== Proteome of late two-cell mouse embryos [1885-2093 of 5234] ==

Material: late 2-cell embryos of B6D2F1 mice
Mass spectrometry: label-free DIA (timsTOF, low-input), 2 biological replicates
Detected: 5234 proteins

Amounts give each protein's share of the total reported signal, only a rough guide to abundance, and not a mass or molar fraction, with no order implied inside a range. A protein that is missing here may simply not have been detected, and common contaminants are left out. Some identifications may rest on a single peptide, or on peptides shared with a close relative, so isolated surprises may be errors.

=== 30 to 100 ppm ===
Abcb8 (Mitochondrial potassium channel ATP-binding subunit); Abcb9 (ABC-type oligopeptide transporter ABCB9); Abhd11 (sn-1-specific diacylglycerol lipase ABHD11); Abraxas2 (BRISC complex subunit Abraxas 2); Acaa1b (3-ketoacyl-CoA thiolase B, peroxisomal); Acsf2 (Medium-chain acyl-CoA ligase ACSF2, mitochondrial); Actr10 (Actin-related protein 10); Agpat1 (1-acyl-sn-glycerol-3-phosphate acyltransferase alpha); Akirin2 (Akirin-2); Aktip (AKT-interacting protein); Aldh1l1 (Cytosolic 10-formyltetrahydrofolate dehydrogenase); Amfr (E3 ubiquitin-protein ligase AMFR).
Ampd3 (AMP deaminase 3); Ankrd17 (Ankyrin repeat domain-containing protein 17); Ankrd44 (Serine/threonine-protein phosphatase 6 regulatory ankyrin repeat subunit B); Ap2a2 (AP-2 complex subunit alpha-2); Arl6ip1 (ADP-ribosylation factor-like protein 6-interacting protein 1); Atp9a (Probable phospholipid-transporting ATPase IIA); Bcar1 (Breast cancer anti-estrogen resistance protein 1); Birc6 (Dual E2 ubiquitin-conjugating enzyme/E3 ubiquitin-protein ligase BIRC6); Brap (BRCA1-associated protein); Ca14 (Carbonic anhydrase 14); Cabyr (Calcium-binding tyrosine phosphorylation-regulated protein); Cad (Multifunctional protein CAD).
Calu (Calumenin); Camk4 (Calcium/calmodulin-dependent protein kinase type IV); Ccdc186 (Coiled-coil domain-containing protein 186); Cd55 (Complement decay-accelerating factor, GPI-anchored); Cdc20 (Cell division cycle protein 20 homolog); Cdc42 (Cell division control protein 42 homolog); Cdca8 (Borealin); Cdh1 (Cadherin-1); Cdk9 (Cyclin-dependent kinase 9); Cherp (Calcium homeostasis endoplasmic reticulum protein); Chordc1 (Cysteine and histidine-rich domain-containing protein 1); Ciao2b (Cytosolic iron-sulfur assembly component 2B).
Ckap2 (Cytoskeleton-associated protein 2); Cldn4 (Claudin-4); Cluh (Clustered mitochondria protein homolog); Cog1 (Conserved oligomeric Golgi complex subunit 1); Commd2 (COMM domain-containing protein 2); Coro7 (Coronin-7); Cox7b (Cytochrome c oxidase subunit 7B, mitochondrial); Cpne1 (Copine-1); Cpsf3 (Cleavage and polyadenylation specificity factor subunit 3); Dcaf11 (DDB1- and CUL4-associated factor 11); Dctn1 (Dynactin subunit 1); Dhx15 (ATP-dependent RNA helicase DHX15).
Dhx29 (ATP-dependent RNA helicase DHX29); Diablo (Diablo IAP-binding mitochondrial protein); Dkc1 (H/ACA ribonucleoprotein complex subunit DKC1); Dlgap5 (Disks large-associated protein 5); Dnpep (Aspartyl aminopeptidase); Dpp3 (Dipeptidyl peptidase 3); Eif1b (Eukaryotic translation initiation factor 1b); Eif2b2 (Translation initiation factor eIF2B subunit beta); Eif3e (Eukaryotic translation initiation factor 3 subunit E); Elmod2 (ELMO domain-containing protein 2); Epb41l3 (Band 4.1-like protein 3); Epb41l5 (Band 4.1-like protein 5).
Ero1a (ERO1-like protein alpha); Esd (S-formylglutathione hydrolase); Esyt2 (Extended synaptotagmin-2); Faim (Fas apoptotic inhibitory molecule 1); Fam91a1 (Protein FAM91A1); Fbxo22 (F-box only protein 22); Fbxo45 (F-box/SPRY domain-containing protein 1); Fip1l1 (Pre-mRNA 3'-end-processing factor FIP1); Fkbp5 (Peptidyl-prolyl cis-trans isomerase FKBP5); Fkbp8 (Peptidyl-prolyl cis-trans isomerase FKBP8); Fnbp1l (Formin-binding protein 1-like); Foxj1 (Forkhead box protein J1).
Fxr2 (RNA-binding protein FXR2); Gapvd1 (GTPase-activating protein and VPS9 domain-containing protein 1); Gcdh (Glutaryl-CoA dehydrogenase, mitochondrial); Gdi1 (Rab GDP dissociation inhibitor alpha); Gmfb (Glia maturation factor beta); Got1 (Aspartate aminotransferase, cytoplasmic); Gpx3 (Glutathione peroxidase 3); Hnrnpab (Heterogeneous nuclear ribonucleoprotein A/B); Hook3 (Protein Hook homolog 3); Hpcal1 (Hippocalcin-like protein 1); Ift22 (Intraflagellar transport protein 22 homolog); Igf2bp3 (Insulin-like growth factor 2 mRNA-binding protein 3).
Igsf3 (Immunoglobulin superfamily member 3); Inppl1 (Phosphatidylinositol 3,4,5-trisphosphate 5-phosphatase 2); Ipcef1 (Interactor protein for cytohesin exchange factors 1); Irf3 (Interferon regulatory factor 3); Itgav (Integrin alpha-V); Itpk1 (Inositol-tetrakisphosphate 1-kinase); Itpr1 (Inositol 1,4,5-trisphosphate-gated calcium channel ITPR1); Itsn1 (Intersectin-1); Iws1 (Protein IWS1 homolog); Kif14 (Kinesin-like protein KIF14); Kif1a (Kinesin-like protein KIF1A); Kif20a (Kinesin-like protein KIF20A).
Kif2a (Kinesin-like protein KIF2A); Kras (GTPase KRas); Krt19 (Keratin, type I cytoskeletal 19); Ksr1 (Kinase suppressor of Ras 1); Lamb1 (Laminin subunit beta-1); Lap3 (Cytosol aminopeptidase); Laptm4a (Lysosomal-associated transmembrane protein 4A); Lsm14a (Protein LSM14 homolog A); Macf1 (Microtubule-actin cross-linking factor 1, isoforms 1/2/3/4); Magi1 (Membrane-associated guanylate kinase, WW and PDZ domain-containing protein 1); Mars1 (Methionine--tRNA ligase, cytoplasmic); Matr3 (Matrin-3).
Mbtd1 (MBT domain-containing protein 1); Mccc2 (Methylcrotonoyl-CoA carboxylase beta chain, mitochondrial); Mlycd (Malonyl-CoA decarboxylase, mitochondrial); Mob4 (MOB-like protein phocein); Mogs (Mannosyl-oligosaccharide glucosidase); Mpc2 (Mitochondrial pyruvate carrier 2); Mtmr2 (Phosphatidylinositol-3,5-bisphosphate 3-phosphatase MTMR2); Mtss1 (Protein MTSS 1); Mtx2 (Metaxin-2); Nat14 (Probable N-acetyltransferase 14); Nbr1 (Next to BRCA1 gene 1 protein); Ndc80 (Kinetochore protein NDC80 homolog).
Ndrg4 (Protein NDRG4); Ndufb3 (NADH dehydrogenase [ubiquinone] 1 beta subcomplex subunit 3); Ngef (Ephexin-1); Nr2c1 (Nuclear receptor subfamily 2 group C member 1); Nup133 (Nuclear pore complex protein Nup133); Nup43 (Nucleoporin Nup43); Osbpl9 (Oxysterol-binding protein-related protein 9); Otub2 (Ubiquitin thioesterase OTUB2); Otulin (Ubiquitin thioesterase otulin); Pabpn1 (Polyadenylate-binding protein 2); Pak2 (Serine/threonine-protein kinase PAK 2); Pard3 (Partitioning defective 3 homolog).
Pdlim7 (PDZ and LIM domain protein 7); Pepd (Xaa-Pro dipeptidase); Pfkm (ATP-dependent 6-phosphofructokinase, muscle type); Pld3 (5'-3' exonuclease PLD3); Pmm2 (Phosphomannomutase 2); Pofut2 (GDP-fucose protein O-fucosyltransferase 2); Pold1 (DNA polymerase delta catalytic subunit); Ppa2 (Inorganic pyrophosphatase 2, mitochondrial); Ppp1r16b (Protein phosphatase 1 regulatory inhibitor subunit 16B); Ppp2cb (Serine/threonine-protein phosphatase 2A catalytic subunit beta isoform); Prune2 (Protein prune homolog 2); Psmd10 (26S proteasome non-ATPase regulatory subunit 10).
Ptpn21 (Tyrosine-protein phosphatase non-receptor type 21); Ptpn23 (Tyrosine-protein phosphatase non-receptor type 23); Ptpn6 (Tyrosine-protein phosphatase non-receptor type 6); Rab17 (Ras-related protein Rab-17); Rab35 (Ras-related protein Rab-35); Rab3d (Ras-related protein Rab-3D); Rabgap1 (Rab GTPase-activating protein 1); Rad51 (DNA repair protein RAD51 homolog 1); Rala (Ras-related protein Ral-A); Rap2b (Ras-related protein Rap-2b); Rbm12 (RNA-binding protein 12); Rbm14 (RNA-binding protein 14).
Rdh14 (Retinol dehydrogenase 14); Rela (Transcription factor p65); Rfc2 (Replication factor C subunit 2); Rint1 (RAD50-interacting protein 1); Rpl34 (Large ribosomal subunit protein eL34); Rpl35a (Large ribosomal subunit protein eL33); Rpl37 (Large ribosomal subunit protein eL37); Rpl37a (Large ribosomal subunit protein eL43); Rps17 (Small ribosomal subunit protein eS17); Rps27l (Small ribosomal subunit protein eS27-like); Rubcn (Run domain Beclin-1-interacting and cysteine-rich domain-containing protein); Sar1b (Small COPII coat GTPase SAR1B).
Sco1 (Protein SCO1 homolog, mitochondrial); Sec11a (Signal peptidase complex catalytic subunit SEC11A); Sephs1 (Selenide, water dikinase 1); Septin7 (Septin-7); Serf2 (Small EDRK-rich factor 2); Serpinb6 (Serpin B6); Sf3b1 (Splicing factor 3B subunit 1); Sirt2 (NAD-dependent protein deacetylase sirtuin-2); Ska3 (SKA complex subunit 3); Slc25a20 (Mitochondrial carnitine/acylcarnitine carrier protein); Slc25a22 (Mitochondrial glutamate carrier 1); Slc38a7 (Sodium-coupled neutral amino acid transporter 7).
Smc3 (Structural maintenance of chromosomes protein 3); Snrnp200 (U5 small nuclear ribonucleoprotein 200 kDa helicase); Snrpb2 (U2 small nuclear ribonucleoprotein B''); Snrpd1 (Small nuclear ribonucleoprotein Sm D1); Snrpd3 (Small nuclear ribonucleoprotein Sm D3); Sorbs1 (Sorbin and SH3 domain-containing protein 1); Srprb (Signal recognition particle receptor subunit beta); Szt2 (KICSTOR complex protein SZT2); Tbcc (Tubulin-specific chaperone C); Thrap3 (Thyroid hormone receptor-associated protein 3); Tiprl (TIP41-like protein); Tln1 (Talin-1).
Tmed3 (Transmembrane emp24 domain-containing protein 3); Tmem168 (Transmembrane protein 168); Tmem41b (Transmembrane protein 41B); Tom1l2 (TOM1-like protein 2); Trim43b (Tripartite motif-containing protein 43B); Triqk (Triple QxxK/R motif-containing protein); Ttc1 (Tetratricopeptide repeat protein 1); Txlng (Gamma-taxilin); Ube2a (Ubiquitin-conjugating enzyme E2 A); Ube3a (Ubiquitin-protein ligase E3A); Use1 (Vesicle transport protein USE1); Vcpkmt (Protein N-lysine methyltransferase METTL21D).
Washc2 (WASH complex subunit 2); Wdr11 (WD repeat-containing protein 11); Yipf6 (Protein YIPF6); Yrdc (Threonylcarbamoyl-AMP synthase); Znf622 (Cytoplasmic 60S subunit biogenesis factor ZNF622).